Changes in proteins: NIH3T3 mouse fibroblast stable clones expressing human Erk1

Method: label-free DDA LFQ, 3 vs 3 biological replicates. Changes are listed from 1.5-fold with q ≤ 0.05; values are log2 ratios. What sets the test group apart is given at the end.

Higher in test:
- Upp1 Uridine phosphorylase 1 [+3.7, 3/3 agree, q=0.04]
- Gpnmb Transmembrane glycoprotein NMB [+3.3, 3/3 agree, q=0.05]
- Smurf1/Smurf2 E3 ubiquitin-protein ligase SMURF1 [+2.4, 2/2 agree, q=0.003]
- Hmga2 High mobility group protein HMGI-C [+1.8, 3/3 agree, q=0.02]
- Ifi202 Interferon-activable protein 202 [+1.7, 3/3 agree, q=0.005]
- Aldh3a1 Aldehyde dehydrogenase, dimeric NADP-preferring [+1.7, 3/3 agree, q=0.01]
- Spp1 Osteopontin [+1.6, 3/3 agree, q=0.05]
- Fosl1 Fos-related antigen 1 [+1.3, 3/3 agree, q=0.03]
- Ptgs1 Prostaglandin G/H synthase 1 [+1.3, 3/3 agree, q=0.03]
- Rbpms RNA-binding protein with multiple splicing [+1.2, 3/3 agree, q=0.02]
- Ifi204 Interferon-activable protein 204 [+1.1, 3/3 agree, q=0.007]
- Tes Testin [+1.1, 3/3 agree, q=0.05]
- Ctsb Cathepsin B [+1.0, 3/3 agree, q=0.03]
- Fhl3 Four and a half LIM domains protein 3 [+0.9, 3/3 agree, q=0.03]
- Ermp1 Endoplasmic reticulum metallopeptidase 1 [+0.9, 3/3 agree, q=0.02]
- Tfrc Transferrin receptor protein 1 [+0.9, 3/3 agree, q=0.04]
- Rbpj Recombining binding protein suppressor of hairless [+0.9, 3/3 agree, q=0.04]
- Osbpl3 Oxysterol-binding protein-related protein 3 [+0.8, 3/3 agree, q=0.04]
- Myo1b Unconventional myosin-Ib [+0.8, 3/3 agree, q=0.03]
- Reep5 Receptor expression-enhancing protein 5 [+0.8, 3/3 agree, q=0.05]
- Ctsl Procathepsin L [+0.8, 3/3 agree, q=0.04]
- Gsto1 Glutathione S-transferase omega-1 [+0.8, 3/3 agree, q=0.03]
- Igf2bp2 Insulin-like growth factor 2 mRNA-binding protein 2 [+0.7, 3/3 agree, q=0.02]
- Hspa4l Heat shock 70 kDa protein 4L [+0.7, 3/3 agree, q=0.05]
- Ppil4 Peptidyl-prolyl cis-trans isomerase-like 4 [+0.6, 3/3 agree, q=0.05]
- Tpm4 Tropomyosin alpha-4 chain [+0.6, 3/3 agree, q=0.02]
- Eps8 Epidermal growth factor receptor kinase substrate 8 [+0.6, 3/3 agree, q=0.04]
- Lamb1 Laminin subunit beta-1 [+0.6, 3/3 agree, q=0.05]

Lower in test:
- Ablim1 Actin-binding LIM protein 1 [-5.4, 3/3 agree, q=0.005]
- Slc7a2 Cationic amino acid transporter 2 [-3.0, 3/3 agree, q=0.005]
- Lpl Lipoprotein lipase [-2.3, 3/3 agree, q=0.005]
- Cbr2 Carbonyl reductase [NADPH] 2 [-2.0, 3/3 agree, q=0.04]
- Serpinb1a Leukocyte elastase inhibitor A [-1.8, 3/3 agree, q=0.04]
- Anxa8 Annexin A8 [-1.7, 3/3 agree, q=0.05]
- Kiaa1671 Uncharacterized protein KIAA1671 [-1.6, 2/2 agree, q=0.04]
- Vamp5 Vesicle-associated membrane protein 5 [-1.6, 3/3 agree, q=0.02]
- Gsta4 Glutathione S-transferase A4 [-1.4, 3/3 agree, q=0.005]
- Camkk1 Calcium/calmodulin-dependent protein kinase kinase 1 [-1.4, 3/3 agree, q=0.05]
- Abcg2 Broad substrate specificity ATP-binding cassette transporter ABCG2 [-1.3, 3/3 agree, q=0.02]
- Cd248 Endosialin [-1.2, 3/3 agree, q=0.006]
- Stk10 Serine/threonine-protein kinase 10 [-1.2, 3/3 agree, q=0.02]
- Aif1l Allograft inflammatory factor 1-like [-1.1, 3/3 agree, q=0.03]
- Aldh1l2 Mitochondrial 10-formyltetrahydrofolate dehydrogenase [-1.1, 3/3 agree, q=0.02]
- Ncam1 Neural cell adhesion molecule 1 [-1.0, 3/3 agree, q=0.005]
- Rnpep Aminopeptidase B [-1.0, 3/3 agree, q=0.03]
- Tmsb4x Thymosin beta-4 [-1.0, 3/3 agree, q=0.04]
- Aldh18a1 Delta-1-pyrroline-5-carboxylate synthase [-1.0, 3/3 agree, q=0.02]
- Glce D-glucuronyl C5-epimerase [-0.9, 3/3 agree, q=0.04]
- Cyb5r1 NADH-cytochrome b5 reductase 1 [-0.9, 3/3 agree, q=0.03]
- Gmppb Mannose-1-phosphate guanylyltransferase catalytic subunit beta [-0.9, 3/3 agree, q=0.03]
- Papss2 Bifunctional 3'-phosphoadenosine 5'-phosphosulfate synthase 2 [-0.8, 3/3 agree, q=0.03]
- Sars1 Serine--tRNA ligase, cytoplasmic [-0.8, 3/3 agree, q=0.01]
- Ank2 Ankyrin-2 [-0.8, 3/3 agree, q=0.02]
- Cspg4 Chondroitin sulfate proteoglycan 4 [-0.8, 3/3 agree, q=0.04]
- Maoa Amine oxidase [flavin-containing] A [-0.8, 3/3 agree, q=0.02]
- Itga5 Integrin alpha-5 [-0.8, 3/3 agree, q=0.05]
- Lonp1 Lon protease homolog, mitochondrial [-0.8, 3/3 agree, q=0.05]
- Hexa Beta-hexosaminidase subunit alpha [-0.7, 3/3 agree, q=0.03]
- Gaa Lysosomal alpha-glucosidase [-0.7, 3/3 agree, q=0.05]
- Spart Spartin [-0.7, 3/3 agree, q=0.05]
- Arhgdib Rho GDP-dissociation inhibitor 2 [-0.7, 3/3 agree, q=0.03]
- Hexb Beta-hexosaminidase subunit beta [-0.7, 3/3 agree, q=0.02]
- Anxa4 Annexin A4 [-0.7, 3/3 agree, q=0.04]
- Phgdh D-3-phosphoglycerate dehydrogenase [-0.7, 3/3 agree, q=0.05]
- Fam114a1 Protein Noxp20 [-0.6, 3/3 agree, q=0.04]
- Ctsd Cathepsin D [-0.6, 3/3 agree, q=0.03]
- Scpep1 Retinoid-inducible serine carboxypeptidase [-0.6, 3/3 agree, q=0.05]

What differed: Erk1 R84H vs wild-type Erk1, day 1. Erk1 R84H is a human Erk1 variant that autophosphorylates and is intrinsically active, and it transforms NIH3T3 mouse fibroblasts into foci. A transformed focus-derived R84H line was compared with a G418-selected pool expressing wild-type human Erk1. Both were collected one day after plating from frozen stocks.

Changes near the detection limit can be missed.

Uridine phosphorylase 1 rises most strongly, with Gpnmb, Hmga2, osteopontin and the AP-1 factor Fosl1 also higher. Ablim1, Slc7a2 and lipoprotein lipase are lower. The mutant line is a single focus-derived clone while the control is a pool selected only for drug resistance, so some differences may reflect clonal selection, although cells transformed by the related R84S mutant show a similar pattern.